# Ferrochelatase (APZ42_021627), Daphnia magna

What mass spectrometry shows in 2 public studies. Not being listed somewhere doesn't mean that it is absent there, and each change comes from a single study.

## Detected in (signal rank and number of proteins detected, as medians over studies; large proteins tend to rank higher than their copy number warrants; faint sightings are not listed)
whole body; no. 1300 of 4400 (1 study)
whole organism; no. 1400 of 2300 (1 study)
gut; no. 2600 of 5000 (1 study)